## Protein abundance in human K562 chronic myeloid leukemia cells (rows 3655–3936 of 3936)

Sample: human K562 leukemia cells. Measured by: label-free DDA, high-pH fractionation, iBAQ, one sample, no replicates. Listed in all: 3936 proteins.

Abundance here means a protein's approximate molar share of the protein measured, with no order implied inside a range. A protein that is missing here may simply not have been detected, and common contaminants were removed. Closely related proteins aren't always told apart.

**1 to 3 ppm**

| gene name | protein name |
| --- | --- |
| EDEM2 | ER degradation-enhancing alpha-mannosidase-like protein 2 |
| PLEKHM2 | Pleckstrin homology domain-containing family M member 2 |
| ZNF691 | Zinc finger protein 691 |

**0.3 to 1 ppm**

| symbol | description |
| --- | --- |
| AGO1/AGO4 | Protein argonaute-1 |
| AGTPBP1 | Cytosolic carboxypeptidase 1 |
| AKAP11 | A-kinase anchor protein 11 |
| AKAP13 | A-kinase anchor protein 13 |
| AKR1C3 | Aldo-keto reductase family 1 member C3 |
| AMBRA1 | Activating molecule in BECN1-regulated autophagy protein 1 |
| ANKRD11 | Ankyrin repeat domain-containing protein 11 |
| ANKRD16 | Ankyrin repeat domain-containing protein 16 |
| ANKRD52 | Serine/threonine-protein phosphatase 6 regulatory ankyrin repeat subunit C |
| ANXA5 | Annexin A5 |
| AP1G2 | AP-1 complex subunit gamma-like 2 |
| APC | Adenomatous polyposis coli protein |
| ARHGAP25 | Rho GTPase-activating protein 25 |
| ARHGAP35 | Rho GTPase-activating protein 35 |
| ASAP1 | Arf-GAP with SH3 domain, ANK repeat and PH domain-containing protein 1 |
| ATAD2B | ATPase family AAA domain-containing protein 2B |
| ATG2A | Autophagy-related protein 2 homolog A |
| ATG2B | Autophagy-related protein 2 homolog B |
| ATM | Serine-protein kinase ATM |
| ATP6V0A2 | V-type proton ATPase 116 kDa subunit a 2 |
| ATRX | Transcriptional regulator ATRX |
| BCOR | BCL-6 corepressor |
| BLTP2 | Bridge-like lipid transfer protein family member 2 |
| BRIP1 | Fanconi anemia group J protein |
| CABIN1 | Calcineurin-binding protein cabin-1 |
| CAPN15 | Calpain-15 |
| CAPN7 | Calpain-7 |
| CARD11 | Caspase recruitment domain-containing protein 11 |
| CASP10 | Caspase-10 |
| CASS4 | Cas scaffolding protein family member 4 |
| CCDC93 | Coiled-coil domain-containing protein 93 |
| CDC42BPA | Serine/threonine-protein kinase MRCK alpha |
| CENPE | Centromere-associated protein E |
| CLCN3 | H(+)/Cl(-) exchange transporter 3 |
| CNOT10 | CCR4-NOT transcription complex subunit 10 |
| COG8 | Conserved oligomeric Golgi complex subunit 8 |
| CPEB4 | Cytoplasmic polyadenylation element-binding protein 4 |
| CRY2 | Cryptochrome-2 |
| CSPP1 | Centrosome and spindle pole-associated protein 1 |
| CTDP1 | RNA polymerase II subunit A C-terminal domain phosphatase |
| DDHD1 | Phospholipase DDHD1 |
| DENND4B | DENN domain-containing protein 4B |
| DHODH | Dihydroorotate dehydrogenase (quinone), mitochondrial |
| DOCK6 | Dedicator of cytokinesis protein 6 |
| DOK3 | Docking protein 3 |
| DTX3L | E3 ubiquitin-protein ligase DTX3L |
| EDRF1 | Erythroid differentiation-related factor 1 |
| EEPD1 | Endonuclease/exonuclease/phosphatase family domain-containing protein 1 |
| EFCAB14 | EF-hand calcium-binding domain-containing protein 14 |
| EHBP1 | EH domain-binding protein 1 |
| EIF4G3 | Eukaryotic translation initiation factor 4 gamma 3 |
| ELAPOR2 | Endosome/lysosome-associated apoptosis and autophagy regulator family member 2 |
| ENGASE | Cytosolic endo-beta-N-acetylglucosaminidase |
| EPC1/ASXL2 | Enhancer of polycomb homolog 1 |
| ESPL1 | Separin |
| EXOC3L2 | Exocyst complex component 3-like protein 2 |
| FAAP100 | Fanconi anemia core complex-associated protein 100 |
| FAM193A | Protein FAM193A |
| FANCD2 | Fanconi anemia group D2 protein |
| FIGNL1 | Fidgetin-like protein 1 |
| FOCAD | Focadhesin |
| FUT4 | Alpha-(1,3)-fucosyltransferase 4 |
| GAN | Gigaxonin |
| GLG1 | Golgi apparatus protein 1 |
| GTPBP3 | 5-taurinomethyluridine-[tRNA] synthase subunit GTPB3, mitochondrial |
| HAUS6 | HAUS augmin-like complex subunit 6 |
| HDHD5 | Haloacid dehalogenase-like hydrolase domain-containing 5 |
| HEATR6 | HEAT repeat-containing protein 6 |
| HECTD4 | Probable E3 ubiquitin-protein ligase HECTD4 |
| HELB | DNA helicase B |
| HELZ | Probable helicase with zinc finger domain |
| HERC1 | Probable E3 ubiquitin-protein ligase HERC1 |
| HPS3 | BLOC-2 complex member HPS3 |
| HTT | Huntingtin |
| IBTK | Inhibitor of Bruton tyrosine kinase |
| IFI16 | Gamma-interferon-inducible protein 16 |
| INPP4B | Inositol polyphosphate 4-phosphatase type II |
| IPO13 | Importin-13 |
| ITGAL | Integrin alpha-L |
| JAK2 | Tyrosine-protein kinase JAK2 |
| JMJD1C | Probable JmjC domain-containing histone demethylation protein 2C |
| JRKL | Jerky protein homolog-like |
| JUP | Junction plakoglobin |
| KAT6A | Histone acetyltransferase KAT6A |
| KDM4A | Lysine-specific demethylase 4A |
| KIF14 | Kinesin-like protein KIF14 |
| KIZ | Centrosomal protein kizuna |
| KMT2D | Histone-lysine N-methyltransferase 2D |
| L3MBTL3 | Lethal(3)malignant brain tumor-like protein 3 |
| LIMK2 | LIM domain kinase 2 |
| LPCAT2 | Lysophosphatidylcholine acyltransferase 2 |
| LRCH3 | DISP complex protein LRCH3 |
| MADD | MAP kinase-activating death domain protein |
| MAEA | Macrophage erythroblast attacher |
| MAML1 | Mastermind-like protein 1 |
| MAN2B2 | Epididymis-specific alpha-mannosidase |
| MAP3K1 | Mitogen-activated protein kinase kinase kinase 1 |
| MAP4K5 | Mitogen-activated protein kinase kinase kinase kinase 5 |
| MARF1 | Meiosis regulator and mRNA stability factor 1 |
| MBD2 | Methyl-CpG-binding domain protein 2 |
| MECR | Enoyl-[acyl-carrier-protein] reductase, mitochondrial |
| MED13L | Mediator of RNA polymerase II transcription subunit 13-like |
| MED26 | Mediator of RNA polymerase II transcription subunit 26 |
| MFN1 | Mitofusin-1 |
| MICAL1 | [F-actin]-monooxygenase MICAL1 |
| MICALL1 | MICAL-like protein 1 |
| MLH1 | DNA mismatch repair protein Mlh1 |
| MLXIP | MLX-interacting protein |
| MORC2 | ATPase MORC2 |
| MPHOSPH8 | M-phase phosphoprotein 8 |
| MPRIP | Myosin phosphatase Rho-interacting protein |
| MRC2 | C-type mannose receptor 2 |
| MTBP | Mdm2-binding protein |
| MTMR12 | Myotubularin-related protein 12 |
| MTMR3 | Phosphatidylinositol-3,5-bisphosphate 3-phosphatase MTMR3 |
| MTPAP | Poly(A) RNA polymerase, mitochondrial |
| MTSS2 | Protein MTSS 2 |
| MYH14 | Myosin-14 |
| MYO1D | Unconventional myosin-Id |
| MYO1F | Unconventional myosin-If |
| MYO1G | Unconventional myosin-Ig |
| NAV1 | Neuron navigator 1 |
| NCOR1 | Nuclear receptor corepressor 1 |
| NFX1 | Transcriptional repressor NF-X1 |
| OAS3 | 2'-5'-oligoadenylate synthase 3 |
| OGA | Protein O-GlcNAcase |
| OXR1 | Oxidation resistance protein 1 |
| P4HA2 | Prolyl 4-hydroxylase subunit alpha-2 |
| PAK1 | Serine/threonine-protein kinase PAK 1 |
| PCF11 | Pre-mRNA cleavage complex 2 protein Pcf11 |
| PEX6 | Peroxisomal ATPase PEX6 |
| PGM2L1 | Glucose 1,6-bisphosphate synthase |
| PHF21A | PHD finger protein 21A |
| PHF3 | PHD finger protein 3 |
| PHKA2 | Phosphorylase b kinase regulatory subunit alpha, liver isoform |
| PHLPP1 | PH domain leucine-rich repeat-containing protein phosphatase 1 |
| PIK3AP1 | Phosphoinositide 3-kinase adapter protein 1 |
| PIK3C2A | Phosphatidylinositol 4-phosphate 3-kinase C2 domain-containing subunit alpha |
| PISD | Phosphatidylserine decarboxylase proenzyme, mitochondrial |
| PJA2 | E3 ubiquitin-protein ligase Praja-2 |
| PKP4 | Plakophilin-4 |
| POLR2A | DNA-directed RNA polymerase II subunit RPB1 |
| POLR3A | DNA-directed RNA polymerase III subunit RPC1 |
| PPCS | Phosphopantothenate--cysteine ligase |
| PRAM1 | PML-RARA-regulated adapter molecule 1 |
| PRMT9 | Protein arginine N-methyltransferase 9 |
| PRPSAP2 | Phosphoribosyl pyrophosphate synthase-associated protein 2 |
| PSME4 | Proteasome activator complex subunit 4 |
| PTPRF | Receptor-type tyrosine-protein phosphatase F |
| PUS10 | tRNA pseudouridine synthase Pus10 |
| PXK | PX domain-containing protein kinase-like protein |
| Q308M8 | Ran-binding protein 3 |
| RAD18 | E3 ubiquitin-protein ligase RAD18 |
| RAD54L2 | Helicase ARIP4 |
| RAI14 | Ankycorbin |
| RASA1 | Ras GTPase-activating protein 1 |
| RBBP6 | E3 ubiquitin-protein ligase RBBP6 |
| RECQL5 | ATP-dependent DNA helicase Q5 |
| REXO1 | RNA exonuclease 1 homolog |
| RNASEL | 2-5A-dependent ribonuclease |
| RNF123 | E3 ubiquitin-protein ligase RNF123 |
| RPAP2 | Putative RNA polymerase II subunit B1 CTD phosphatase RPAP2 |
| RTTN | Rotatin |
| SACS | Sacsin |
| SALL2 | Sal-like protein 2 |
| SATB2 | DNA-binding protein SATB2 |
| SBNO2 | Protein strawberry notch homolog 2 |
| SCYL3 | Protein-associating with the carboxyl-terminal domain of ezrin |
| SEC14L1 | SEC14-like protein 1 |
| SEC24B | Protein transport protein Sec24B |
| SELENOO | Protein adenylyltransferase SelO, mitochondrial |
| SET/SETSIP | Protein SET |
| SETX | Probable helicase senataxin |
| SFXN3 | Sideroflexin-3 |
| SIRPA/SIRPB1 | Tyrosine-protein phosphatase non-receptor type substrate 1 |
| SKIC3 | Superkiller complex protein 3 |
| SMC5 | Structural maintenance of chromosomes protein 5 |
| SMG1 | Serine/threonine-protein kinase SMG1 |
| SMG5 | Nonsense-mediated mRNA decay factor SMG5 |
| SNAP47 | Synaptosomal-associated protein 47 |
| SPECC1L | Cytospin-A |
| SREBF1 | Sterol regulatory element-binding protein 1 |
| SREBF2 | Sterol regulatory element-binding protein 2 |
| SRGAP2 | SLIT-ROBO Rho GTPase-activating protein 2 |
| STK10 | Serine/threonine-protein kinase 10 |
| SYTL1 | Synaptotagmin-like protein 1 |
| TAF1/TAF1L | Transcription initiation factor TFIID subunit 1 |
| TARBP1 | tRNA (guanosine(18)-2'-O)-methyltransferase TARBP1 |
| TBC1D22A | TBC1 domain family member 22A |
| TBC1D4 | TBC1 domain family member 4 |
| TCP11L1 | T-complex protein 11-like protein 1 |
| TICRR | Treslin |
| TLN2 | Talin-2 |
| TLR2 | Toll-like receptor 2 |
| TMEM131L | Transmembrane protein 131-like |
| TNFRSF8 | Tumor necrosis factor receptor superfamily member 8 |
| TNRC6A | Trinucleotide repeat-containing gene 6A protein |
| TRIP11 | Thyroid receptor-interacting protein 11 |
| TRPS1 | Zinc finger transcription factor Trps1 |
| TUT4 | Terminal uridylyltransferase 4 |
| UBN1 | Ubinuclein-1 |
| UGT8 | 2-hydroxyacylsphingosine 1-beta-galactosyltransferase |
| ULK1 | Serine/threonine-protein kinase ULK1 |
| UNK | RING finger protein unkempt homolog |
| USP32 | Ubiquitin carboxyl-terminal hydrolase 32 |
| USP34 | Ubiquitin carboxyl-terminal hydrolase 34 |
| VEZT | Vezatin |
| VPS11 | Vacuolar protein sorting-associated protein 11 homolog |
| VPS8 | Vacuolar protein sorting-associated protein 8 homolog |
| VWA8 | von Willebrand factor A domain-containing protein 8 |
| WDR81 | WD repeat-containing protein 81 |
| YLPM1 | YLP motif-containing protein 1 |
| YTHDC1 | YTH domain-containing protein 1 |
| ZBTB48 | Zinc finger and BTB domain-containing protein 48 |
| ZFPM2 | Zinc finger protein ZFPM2 |
| ZFYVE26 | Zinc finger FYVE domain-containing protein 26 |
| ZMYM1 | Zinc finger MYM-type protein 1 |
| ZNF142 | Zinc finger protein 142 |
| ZNF217 | Zinc finger protein 217 |
| ZNF318 | Zinc finger protein 318 |
| ZNF592 | Zinc finger protein 592 |
| ZNF8 | Zinc finger protein 8 |
| ZNFX1 | NFX1-type zinc finger-containing protein 1 |
| ZSCAN12 | Zinc finger and SCAN domain-containing protein 12 |

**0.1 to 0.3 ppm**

| symbol | protein name |
| --- | --- |
| AHDC1 | Transcription factor Gibbin |
| ANKRD44 | Serine/threonine-protein phosphatase 6 regulatory ankyrin repeat subunit B |
| ATP11B | Phospholipid-transporting ATPase IF |
| BRD3 | Bromodomain-containing protein 3 |
| CHD7 | Chromodomain-helicase-DNA-binding protein 7 |
| CHML | Rab proteins geranylgeranyltransferase component A 2 |
| CRYBG3 | Very large A-kinase anchor protein |
| DMXL2 | DmX-like protein 2 |
| DOP1B | Protein DOP1B |
| EHMT1 | Histone-lysine N-methyltransferase EHMT1 |
| EMILIN1 | EMILIN-1 |
| FYCO1 | FYVE and coiled-coil domain-containing protein 1 |
| GON4L | GON-4-like protein |
| GPATCH1 | G patch domain-containing protein 1 |
| INO80 | Chromatin-remodeling ATPase INO80 |
| ITPR2 | Inositol 1,4,5-trisphosphate-gated calcium channel ITPR2 |
| ITSN2 | Intersectin-2 |
| KDM5A | Lysine-specific demethylase 5A |
| KDM7A | Lysine-specific demethylase 7A |
| KIF21B | Kinesin-like protein KIF21B |
| KMT2A | Histone-lysine N-methyltransferase 2A |
| LAMC1 | Laminin subunit gamma-1 |
| MAST4 | Microtubule-associated serine/threonine-protein kinase 4 |
| NOL10 | Nucleolar protein 10 |
| NOTCH1 | Neurogenic locus notch homolog protein 1 |
| OBSCN | Obscurin |
| PBRM1 | Protein polybromo-1 |
| PIK3CA | Phosphatidylinositol 4,5-bisphosphate 3-kinase catalytic subunit alpha isoform |
| PLCL2 | Inactive phospholipase C-like protein 2 |
| PRDM2 | PR domain zinc finger protein 2 |
| PTAR1 | Protein prenyltransferase alpha subunit repeat-containing protein 1 |
| RAB1B/RAB1C | Ras-related protein Rab-1B |
| SBF2 | Myotubularin-related protein 13 |
| SNRK | SNF-related serine/threonine-protein kinase |
| SPEN | Msx2-interacting protein |
| STAB1 | Stabilin-1 |
| SYTL4 | Synaptotagmin-like protein 4 |
| TANC1 | Protein TANC1 |
| TMEM131 | Transmembrane protein 131 |
| TNRC18 | Trinucleotide repeat-containing gene 18 protein |
| UNC80 | Protein unc-80 homolog |
| USP33 | Ubiquitin carboxyl-terminal hydrolase 33 |
| VPS13A | Intermembrane lipid transfer protein VPS13A |
| VPS13D | Intermembrane lipid transfer protein VPS13D |
| XRCC3 | DNA repair protein XRCC3 |
| YEATS2 | YEATS domain-containing protein 2 |
| ZNF644 | Zinc finger protein 644 |

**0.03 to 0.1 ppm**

| gene | protein name |
| --- | --- |
| CASK | Peripheral plasma membrane protein CASK |
| CENPC | Centromere protein C |
| CEP250 | Centrosome-associated protein CEP250 |
| GMIP | GEM-interacting protein |
| ITPR3 | Inositol 1,4,5-trisphosphate-gated calcium channel ITPR3 |
| MAP3K21 | Mitogen-activated protein kinase kinase kinase 21 |
| ZNF7 | Zinc finger protein 7 |

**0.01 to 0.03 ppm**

| gene | description |
| --- | --- |
| DOCK11 | Dedicator of cytokinesis protein 11 |